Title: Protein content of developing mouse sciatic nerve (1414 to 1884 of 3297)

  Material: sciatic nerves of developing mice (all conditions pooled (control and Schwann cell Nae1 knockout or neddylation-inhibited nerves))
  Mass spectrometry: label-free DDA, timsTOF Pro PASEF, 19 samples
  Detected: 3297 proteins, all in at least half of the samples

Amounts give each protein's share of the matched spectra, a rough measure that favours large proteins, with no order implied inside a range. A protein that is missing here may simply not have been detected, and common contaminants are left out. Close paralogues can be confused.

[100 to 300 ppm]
gene	name
Abca9	ATP-binding cassette sub-family A member 9
Abcf1	ATP-binding cassette sub-family F member 1
Acadsb	Short/branched chain specific acyl-CoA dehydrogenase, mitochondrial
Acss2	Acetyl-coenzyme A synthetase, cytoplasmic
Adprs	ADP-ribosylhydrolase ARH3
Adrm1	Proteasomal ubiquitin receptor ADRM1
Agpat1	1-acyl-sn-glycerol-3-phosphate acyltransferase alpha
Agt	Angiotensinogen
Aldh1a7	Aldehyde dehydrogenase, cytosolic 1
Aldh4a1	Delta-1-pyrroline-5-carboxylate dehydrogenase, mitochondrial
Ambp	Protein AMBP
Aoc3	Amine oxidase [copper-containing] 3
App	Amyloid-beta precursor protein
Arhgap31	Rho GTPase-activating protein 31
Arhgef12	Rho guanine nucleotide exchange factor 12
Arhgef17	Rho guanine nucleotide exchange factor 17
Bcat2	Branched-chain-amino-acid aminotransferase, mitochondrial
Brox	BRO1 domain-containing protein BROX
Calb2	Calretinin
Cars1	Cysteine--tRNA ligase, cytoplasmic
Cc2d1b	Coiled-coil and C2 domain-containing protein 1B
Cend1	Cell cycle exit and neuronal differentiation protein 1
Chat	Choline O-acetyltransferase
Chmp4b	Charged multivesicular body protein 4b
Cltb	Clathrin light chain B
Cnpy2	Protein canopy homolog 2
Cnpy4	Protein canopy homolog 4
Cntnap1	Contactin-associated protein 1
Coasy	Bifunctional coenzyme A synthase
Cops7a	COP9 signalosome complex subunit 7a
Csnk2a2	Casein kinase II subunit alpha'
Dbi	Acyl-CoA-binding protein
Dlg1	Disks large homolog 1
Dpp9	Dipeptidyl peptidase 9
Drg1	Developmentally-regulated GTP-binding protein 1
Drg2	Developmentally-regulated GTP-binding protein 2
Dusp3	Dual specificity protein phosphatase 3
Dync1i1	Cytoplasmic dynein 1 intermediate chain 1
Echdc1	Ethylmalonyl-CoA decarboxylase
Efhd1	EF-hand domain-containing protein D1
Eif6	Eukaryotic translation initiation factor 6
Elmo1	Engulfment and cell motility protein 1
Emc2	ER membrane protein complex subunit 2
Emc3	ER membrane protein complex subunit 3
Enpp1	Ectonucleotide pyrophosphatase/phosphodiesterase family member 1
Exoc1	Exocyst complex component 1
Farsa	Phenylalanine--tRNA ligase alpha subunit
Fbl	rRNA 2'-O-methyltransferase fibrillarin
Fech	Ferrochelatase, mitochondrial
Gclm	Glutamate--cysteine ligase regulatory subunit
Gmppb	Mannose-1-phosphate guanylyltransferase catalytic subunit beta
Gna13	Guanine nucleotide-binding protein subunit alpha-13
Gng2	Guanine nucleotide-binding protein G(I)/G(S)/G(O) subunit gamma-2
Hacd3	Very-long-chain (3R)-3-hydroxyacyl-CoA dehydratase 3
Hdac1	Histone deacetylase 1
Hepacam	Hepatic and glial cell adhesion molecule
Hmgcl	Hydroxymethylglutaryl-CoA lyase, mitochondrial
Hmox2	Heme oxygenase 2
Hook3	Protein Hook homolog 3
Hsd17b7	3-keto-steroid reductase/17-beta-hydroxysteroid dehydrogenase 7
Hsdl2	Hydroxysteroid dehydrogenase-like protein 2
Hspa1b/Hspa1a	Heat shock 70 kDa protein 1B
Impa1	Inositol monophosphatase 1
Itch	E3 ubiquitin-protein ligase Itchy
Itga2	Integrin alpha-2
Itprid2	Protein ITPRID2
Jup	Junction plakoglobin
Lamp1	Lysosome-associated membrane glycoprotein 1
Lancl1	Glutathione S-transferase LANCL1
Lpp	Lipoma-preferred partner homolog
Lrsam1	E3 ubiquitin-protein ligase LRSAM1
Ltbp4	Latent-transforming growth factor beta-binding protein 4
Lxn	Latexin
Lypla2	Acyl-protein thioesterase 2
Man2c1	Alpha-mannosidase 2C1
Map1s	Microtubule-associated protein 1S
Map4k4	Mitogen-activated protein kinase kinase kinase kinase 4
Mapk8ip3	C-Jun-amino-terminal kinase-interacting protein 3
Mapre2	Microtubule-associated protein RP/EB family member 2
Me2	NAD-dependent malic enzyme, mitochondrial
Mob4	MOB-like protein phocein
Mpdz	Multiple PDZ domain protein
Mtr	Methionine synthase
Mvb12b	Multivesicular body subunit 12B
Nasp	Nuclear autoantigenic sperm protein
Naxd	ATP-dependent (S)-NAD(P)H-hydrate dehydratase
Ndufa13	NADH dehydrogenase [ubiquinone] 1 alpha subcomplex subunit 13
Ndufv2	NADH dehydrogenase [ubiquinone] flavoprotein 2, mitochondrial
Nek1	Serine/threonine-protein kinase Nek1
Nrbp2	Nuclear receptor-binding protein 2
Nt5c2	Cytosolic purine 5'-nucleotidase
Nudcd3	NudC domain-containing protein 3
Nup93	Nuclear pore complex protein Nup93
Ogfr	Opioid growth factor receptor
Ogt	UDP-N-acetylglucosamine--peptide N-acetylglucosaminyltransferase 110 kDa subunit
Ostf1	Osteoclast-stimulating factor 1
Palm	Paralemmin-1
Pcbp2	Poly(rC)-binding protein 2
Pcyox1l	Prenylcysteine oxidase 1-like
Pcyt2	Ethanolamine-phosphate cytidylyltransferase
Pfas	Phosphoribosylformylglycinamidine synthase
Plod3	Multifunctional procollagen lysine hydroxylase and glycosyltransferase LH3
Pon1	Serum paraoxonase/arylesterase 1
Ppid	Peptidyl-prolyl cis-trans isomerase D
Ppp2r5c	Serine/threonine-protein phosphatase 2A 56 kDa regulatory subunit gamma isoform
Ppt1	Palmitoyl-protein thioesterase 1
Prepl	Prolyl endopeptidase-like
Prpsap1	Phosphoribosyl pyrophosphate synthase-associated protein 1
Prpsap2	Phosphoribosyl pyrophosphate synthase-associated protein 2
Ptgr2	Prostaglandin reductase 2
Ptgr3	Prostaglandin reductase-3
Ptpre	Receptor-type tyrosine-protein phosphatase epsilon
Ptprf	Receptor-type tyrosine-protein phosphatase F
Pygl	Glycogen phosphorylase, liver form
Rab4b	Ras-related protein Rab-4B
Rab6b	Ras-related protein Rab-6B
Rab8b	Ras-related protein Rab-8B
Rabep1	Rab GTPase-binding effector protein 1
Rap2a	Ras-related protein Rap-2a
Rbm14	RNA-binding protein 14
Rbp1	Retinol-binding protein 1
Reep5	Receptor expression-enhancing protein 5
Rhog	Rho-related GTP-binding protein RhoG
Rpl23a	Large ribosomal subunit protein uL23
Rps19	Small ribosomal subunit protein eS19
Rps20	Small ribosomal subunit protein uS10
Rras	Ras-related protein R-Ras
S100a11	Protein S100-A11
Scpep1	Retinoid-inducible serine carboxypeptidase
Sec24a	Protein transport protein Sec24A
Sel1l	Protein sel-1 homolog 1
Sgcb	Beta-sarcoglycan
Sgpl1	Sphingosine-1-phosphate lyase 1
Sh3glb2	Endophilin-B2
Skic8	Superkiller complex protein 8
Slc27a1	Long-chain fatty acid transport protein 1
Slc27a4	Long-chain fatty acid transport protein 4
Slc2a1	Solute carrier family 2, facilitated glucose transporter member 1
Smc1a	Structural maintenance of chromosomes protein 1A
Snrpd2	Small nuclear ribonucleoprotein Sm D2
Snx5	Sorting nexin-5
Sod1	Superoxide dismutase [Cu-Zn]
Stmn1	Stathmin
Sult4a1	Sulfotransferase 4A1
Synj1	Synaptojanin-1
Th	Tyrosine 3-monooxygenase
Thbs2	Thrombospondin-2
Tm9sf4	Transmembrane 9 superfamily member 4
Tmem43	Transmembrane protein 43
Tnpo2	Transportin-2
Tomm22	Mitochondrial import receptor subunit TOM22 homolog
Tomm34	Mitochondrial import receptor subunit TOM34
Uaca	Uveal autoantigen with coiled-coil domains and ankyrin repeats
Ube2k	Ubiquitin-conjugating enzyme E2 K
Ugt1a6	UDP-glucuronosyltransferase 1A6
Usp4	Ubiquitin carboxyl-terminal hydrolase 4
Vbp1	Prefoldin subunit 3
Vps25	Vacuolar protein-sorting-associated protein 25
Washc5	WASH complex subunit 5
Yes1	Tyrosine-protein kinase Yes
Zmpste24	CAAX prenyl protease 1 homolog

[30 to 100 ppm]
symbol	protein
Abca8b	ABC-type organic anion transporter ABCA8B
Abcb1a	ATP-dependent translocase ABCB1
Abi1	Abl interactor 1
Acad8	Isobutyryl-CoA dehydrogenase, mitochondrial
Acap2	Arf-GAP with coiled-coil, ANK repeat and PH domain-containing protein 2
Acin1	Apoptotic chromatin condensation inducer in the nucleus
Acot2	Acyl-coenzyme A thioesterase 2, mitochondrial
Acsl3	Fatty acid CoA ligase Acsl3
Actbl2	Beta-actin-like protein 2
Acy1	Aminoacylase-1
Agk	Acylglycerol kinase, mitochondrial
Ahcyl2	Putative adenosylhomocysteinase 3
Aip	AH receptor-interacting protein
Akr7a2	Aflatoxin B1 aldehyde reductase member 2
Aldh1l1	Cytosolic 10-formyltetrahydrofolate dehydrogenase
Anxa11	Annexin A11
Ap3b1	AP-3 complex subunit beta-1
Appl2	DCC-interacting protein 13-beta
Aprt	Adenine phosphoribosyltransferase
Arfgap1	ADP-ribosylation factor GTPase-activating protein 1
Arih1	E3 ubiquitin-protein ligase ARIH1
Armc1	Armadillo repeat-containing protein 1
Armc10	Armadillo repeat-containing protein 10
Armc6	Armadillo repeat-containing protein 6
Armc8	Armadillo repeat-containing protein 8
Arrb1	Beta-arrestin-1
Atp5mg	ATP synthase F(0) complex subunit g, mitochondrial
Atp8a1	Phospholipid-transporting ATPase IA
Bcat1	Branched-chain-amino-acid aminotransferase, cytosolic
Bpnt2	Golgi-resident adenosine 3',5'-bisphosphate 3'-phosphatase
Btf3	Transcription factor BTF3
Bzw2	eIF5-mimic protein 1
C1s1	Complement C1s-1 subcomponent
Ca2	Carbonic anhydrase 2
Cadps	Calcium-dependent secretion activator 1
Cand2	Cullin-associated NEDD8-dissociated protein 2
Cask	Peripheral plasma membrane protein CASK
Caskin2	Caskin-2
Cav2	Caveolin-2
Ccar1	Cell division cycle and apoptosis regulator protein 1
Ccdc22	Coiled-coil domain-containing protein 22
Cd200	OX-2 membrane glycoprotein
Cd82	CD82 antigen
Cdh2	Cadherin-2
Cdipt	CDP-diacylglycerol--inositol 3-phosphatidyltransferase
Cds2	Phosphatidate cytidylyltransferase 2
Celf2	CUGBP Elav-like family member 2
Cemip2	Cell surface hyaluronidase
Cert1	Ceramide transfer protein
Cfap36	Cilia- and flagella-associated protein 36
Cirbp	Cold-inducible RNA-binding protein
Cisd1	CDGSH iron-sulfur domain-containing protein 1
Clint1	Clathrin interactor 1
Cog5	Conserved oligomeric Golgi complex subunit 5
Cog7	Conserved oligomeric Golgi complex subunit 7
Cops8	COP9 signalosome complex subunit 8
Copz1	Coatomer subunit zeta-1
Cpd	Carboxypeptidase D
Cpq	Carboxypeptidase Q
Cr1l	Complement component receptor 1-like protein
Creld1	Protein disulfide isomerase Creld1
Crip2	Cysteine-rich protein 2
Crk	Adapter molecule crk
Crkl	Crk-like protein
Cryzl1	Quinone oxidoreductase-like protein 1
Cryzl2	Quinone oxidoreductase-like protein 2
Csad	Cysteine sulfinic acid decarboxylase
Csde1	Cold shock domain-containing protein E1
Ctsa	Lysosomal protective protein
Ctsz	Cathepsin Z
Cul2	Cullin-2
Cul4b	Cullin-4B
Cyp39a1	24-hydroxycholesterol 7-alpha-hydroxylase
Dbt	Lipoamide acyltransferase component of branched-chain alpha-keto acid dehydrogenase complex, mitochondrial
Ddx19a	ATP-dependent RNA helicase DDX19A
Denr	Density-regulated protein
Dguok	Deoxyguanosine kinase, mitochondrial
Dhcr24	Delta(24)-sterol reductase
Dhcr7	7-dehydrocholesterol reductase
Diaph2	Protein diaphanous homolog 2
Dip2b	Disco-interacting protein 2 homolog B
Dpp7	Dipeptidyl peptidase 2
Dtna	Dystrobrevin alpha
Dusp15	Dual specificity protein phosphatase 15
Eefsec	Selenocysteine-specific elongation factor
Efemp2	EGF-containing fibulin-like extracellular matrix protein 2
Egfr	Epidermal growth factor receptor
Eif2b2	Translation initiation factor eIF2B subunit beta
Eif3g	Eukaryotic translation initiation factor 3 subunit G
Eif4e	Eukaryotic translation initiation factor 4E
Eif4h	Eukaryotic translation initiation factor 4H
Elmo2	Engulfment and cell motility protein 2
Elovl1	Very long chain fatty acid elongase 1
Emd	Emerin
Epb41l1	Band 4.1-like protein 1
Ephb2	Ephrin type-B receptor 2
Epn2	Epsin-2
Ero1a	ERO1-like protein alpha
Exoc4	Exocyst complex component 4
Exoc8	Exocyst complex component 8
Fa2h	Fatty acid 2-hydroxylase
Faah	Fatty-acid amide hydrolase 1
Faf2	FAS-associated factor 2
FAM120A	Constitutive coactivator of PPAR-gamma-like protein 1
Fam177a1	Protein FAM177A1
Fam98b	Protein FAM98B
Fetub	Fetuin-B
Fkbp15	FK506-binding protein 15
Fn3krp	Ketosamine-3-kinase
Fubp1	Far upstream element-binding protein 1
Gba1	Lysosomal acid glucosylceramidase
Gfus	GDP-L-fucose synthase
Gid8	Glucose-induced degradation protein 8 homolog
Gmds	GDP-mannose 4,6 dehydratase
Golga2	Golgin subfamily A member 2
Golga3	Golgin subfamily A member 3
Gpc1	Glypican-1
Gpc4	Glypican-4
Gpc6	Glypican-6
Gpsm1	G-protein-signaling modulator 1
Gtf2i	General transcription factor II-I
H6pd	GDH/6PGL endoplasmic bifunctional protein
Hbb-b2	Hemoglobin subunit beta-2
Hcfc1	Host cell factor 1
Hdgf	Hepatoma-derived growth factor
Hmgb2	High mobility group protein B2
Hnrnpdl	Heterogeneous nuclear ribonucleoprotein D-like
Hs1bp3	HCLS1-binding protein 3
Hspa2	Heat shock-related 70 kDa protein 2
Hspbp1	Hsp70-binding protein 1
Il6st	Interleukin-6 receptor subunit beta
Ilvbl	2-hydroxyacyl-CoA lyase 2
Irgq	Immunity-related GTPase family Q protein
Isoc2a	Isochorismatase domain-containing protein 2A
Ist1	IST1 homolog
Itgb3	Integrin beta-3
Itm2b	Integral membrane protein 2B
Ivd	Isovaleryl-CoA dehydrogenase, mitochondrial
Jam3	Junctional adhesion molecule C
Kdsr	3-ketodihydrosphingosine reductase
Kif2a	Kinesin-like protein KIF2A
Kifap3	Kinesin-associated protein 3
Lactb	Serine beta-lactamase-like protein LACTB, mitochondrial
Lactb2	Endoribonuclease LACTB2
Lancl2	LanC-like protein 2
Larp1	La-related protein 1
Ldlr	Low-density lipoprotein receptor
Lgi3	Leucine-rich repeat LGI family member 3
Lgmn	Legumain
Luc7l2	Putative RNA-binding protein Luc7-like 2
Magoh/Magohb	Protein mago nashi homolog
Man2b1	Lysosomal alpha-mannosidase
Map2k2	Dual specificity mitogen-activated protein kinase kinase 2
Mapk10	Mitogen-activated protein kinase 10
Mcfd2	Multiple coagulation factor deficiency protein 2 homolog
Mcts1	Malignant T-cell-amplified sequence 1
Mdp1	Magnesium-dependent phosphatase 1
Mindy2	Ubiquitin carboxyl-terminal hydrolase MINDY-2
Mmp2	72 kDa type IV collagenase
Mogs	Mannosyl-oligosaccharide glucosidase
Mri1	Methylthioribose-1-phosphate isomerase
Mta2	Metastasis-associated protein MTA2
Mtmr2	Phosphatidylinositol-3,5-bisphosphate 3-phosphatase MTMR2
Mtrex	Exosome RNA helicase MTR4
Mug1	Murinoglobulin-1
Myg1	MYG1 exonuclease
Myo9b	Unconventional myosin-IXb
Napg	Gamma-soluble NSF attachment protein
Ndufa12	NADH dehydrogenase [ubiquinone] 1 alpha subcomplex subunit 12
Ndufa4	Cytochrome c oxidase subunit NDUFA4
Ndufab1	Acyl carrier protein, mitochondrial
Ndufb10	NADH dehydrogenase [ubiquinone] 1 beta subcomplex subunit 10
Ndufb11	NADH dehydrogenase [ubiquinone] 1 beta subcomplex subunit 11, mitochondrial
Ndufb9	NADH dehydrogenase [ubiquinone] 1 beta subcomplex subunit 9
Ndufc2	NADH dehydrogenase [ubiquinone] 1 subunit C2
Ndufs8	NADH dehydrogenase [ubiquinone] iron-sulfur protein 8, mitochondrial
Nek7	Serine/threonine-protein kinase Nek7
Nhlrc2	NHL repeat-containing protein 2
Nipsnap3b	Protein NipSnap homolog 3B
Nit2	Omega-amidase NIT2
Nln	Neurolysin, mitochondrial
Nnt	NAD(P) transhydrogenase, mitochondrial
Nop58	Nucleolar protein 58
Npc2	NPC intracellular cholesterol transporter 2
Npl	N-acetylneuraminate lyase
Nqo2	Ribosyldihydronicotinamide dehydrogenase [quinone]
Nub1	NEDD8 ultimate buster 1
Nudt21	Cleavage and polyadenylation specificity factor subunit 5
Nudt3	Diphosphoinositol polyphosphate phosphohydrolase 1
Nup107	Nuclear pore complex protein Nup107
Nup160	Nuclear pore complex protein Nup160
Nxn	Nucleoredoxin
Osbpl9	Oxysterol-binding protein-related protein 9
P2rx7	P2X purinoceptor 7
P3h3	Prolyl 3-hydroxylase 3
P3h4	Endoplasmic reticulum protein SC65
Paip1	Polyadenylate-binding protein-interacting protein 1
Pakap	PALM2-AKAP2 fusion protein
Pcmt1	Protein-L-isoaspartate(D-aspartate) O-methyltransferase
Pdcd10	Programmed cell death protein 10
Pdcd4	Programmed cell death protein 4
Pdxp	Chronophin
Pef1	Peflin
Pex14	Peroxisomal membrane protein PEX14
Pgrmc2	Membrane-associated progesterone receptor component 2
Pip5k1c	Phosphatidylinositol 4-phosphate 5-kinase type-1 gamma
Pitpnb	Phosphatidylinositol transfer protein beta isoform
Plbd2	Putative phospholipase B-like 2
Plekha7	Pleckstrin homology domain-containing family A member 7
Plekhb1	Pleckstrin homology domain-containing family B member 1
Plxdc2	Plexin domain-containing protein 2
Pmpca	Mitochondrial-processing peptidase subunit alpha
Pnkp	Bifunctional polynucleotide phosphatase/kinase
Ppfibp1	Liprin-beta-1
Ppic	Peptidyl-prolyl cis-trans isomerase C
Ppip5k2	Inositol hexakisphosphate and diphosphoinositol-pentakisphosphate kinase 2
Ppp1r21	Protein phosphatase 1 regulatory subunit 21
Prcp	Lysosomal Pro-X carboxypeptidase
Prkaca	cAMP-dependent protein kinase catalytic subunit alpha
Psmb6	Proteasome subunit beta type-6
Pter	N-acetyltaurine hydrolase
Ptms	Parathymosin
Ptpra	Receptor-type tyrosine-protein phosphatase alpha
Ptrh2	Peptidyl-tRNA hydrolase 2, mitochondrial
Pycr2	Pyrroline-5-carboxylate reductase 2
Q6PIU9	Uncharacterized protein FLJ45252 homolog
Qsox1	Sulfhydryl oxidase 1
Rab21	Ras-related protein Rab-21
Rab31	Ras-related protein Rab-31
Rab3gap2	Rab3 GTPase-activating protein non-catalytic subunit
Rab9a	Ras-related protein Rab-9A
Rabgap1	Rab GTPase-activating protein 1
Rabggta	Geranylgeranyl transferase type-2 subunit alpha
Rad23a	UV excision repair protein RAD23 homolog A
Rad23b	UV excision repair protein RAD23 homolog B
Ranbp3	Ran-binding protein 3
Rasa3	Ras GTPase-activating protein 3
Rbm39	RNA-binding protein 39
Rheb	GTP-binding protein Rheb
Rnf213	E3 ubiquitin-protein ligase RNF213
Rpl13	Large ribosomal subunit protein eL13
Rpl17	Large ribosomal subunit protein uL22
Rpl21	Large ribosomal subunit protein eL21
Rpl22	Large ribosomal subunit protein eL22
Rpl38	Large ribosomal subunit protein eL38
Rpl6	Large ribosomal subunit protein eL6
Rpl7a	Large ribosomal subunit protein eL8
Rps11	Small ribosomal subunit protein uS17
Rps16	Small ribosomal subunit protein uS9
Rps18	Small ribosomal subunit protein uS13
Rps24	Small ribosomal subunit protein eS24
Rps6ka3	Ribosomal protein S6 kinase alpha-3
Rps8	Small ribosomal subunit protein eS8
Rraga	Ras-related GTP-binding protein A
Rrm1	Ribonucleoside-diphosphate reductase large subunit
RtcA	RNA 3'-terminal phosphate cyclase
RTRAF	RNA transcription, translation and transport factor protein
Sbds	Ribosome maturation protein SBDS
Scamp3	Secretory carrier-associated membrane protein 3
Scp2	Sterol carrier protein 2
Scyl1	N-terminal kinase-like protein
Sdhc	Succinate dehydrogenase cytochrome b560 subunit, mitochondrial
Septin5	Septin-5
Slc25a24	Mitochondrial adenyl nucleotide antiporter SLC25A24
Slc44a2	Choline transporter-like protein 2
Smu1	WD40 repeat-containing protein SMU1
Snap47	Synaptosomal-associated protein 47
Snx27	Sorting nexin-27
Snx9	Sorting nexin-9
Sord	Sorbitol dehydrogenase
Sort1	Sortilin
Sptlc1	Serine palmitoyltransferase 1
Sptlc2	Serine palmitoyltransferase 2
Srsf7	Serine/arginine-rich splicing factor 7
Strip1	Striatin-interacting protein 1
Suclg1	Succinate--CoA ligase [ADP/GDP-forming] subunit alpha, mitochondrial
Tbc1d13	TBC1 domain family member 13
Tbc1d17	TBC1 domain family member 17
Tbcb	Tubulin-folding cofactor B
Tbce	Tubulin-specific chaperone E
Tmed3	Transmembrane emp24 domain-containing protein 3
Tnpo3	Transportin-3
Tomm40	Mitochondrial import receptor subunit TOM40 homolog
Tor1aip1	Torsin-1A-interacting protein 1
Tpmt	Thiopurine S-methyltransferase
Trappc4	Trafficking protein particle complex subunit 4
Tsnax	Translin-associated protein X
Ttc38	Tetratricopeptide repeat protein 38
Ttl	Tubulin--tyrosine ligase
Tubg1	Tubulin gamma-1 chain
Uba5	Ubiquitin-like modifier-activating enzyme 5
Ube2n	Ubiquitin-conjugating enzyme E2 N
Ublcp1	Ubiquitin-like domain-containing CTD phosphatase 1
Ubxn1	UBX domain-containing protein 1
Ubxn6	UBX domain-containing protein 6
Uchl3	Ubiquitin carboxyl-terminal hydrolase isozyme L3
Ufd1	Ubiquitin recognition factor in ER-associated degradation protein 1
Ufl1	E3 UFM1-protein ligase 1
Vamp3	Vesicle-associated membrane protein 3
Vps18	Vacuolar protein sorting-associated protein 18 homolog
Vps28	Vacuolar protein sorting-associated protein 28 homolog
Vps29	Vacuolar protein sorting-associated protein 29
Vps45	Vacuolar protein sorting-associated protein 45
Vta1	Vacuolar protein sorting-associated protein VTA1 homolog
Vtn	Vitronectin
Wasl	Actin nucleation-promoting factor WASL
Wipi1	WD repeat domain phosphoinositide-interacting protein 1
Xpo7	Exportin-7
Xrcc5	X-ray repair cross-complementing protein 5
Ybx3	Y-box-binding protein 3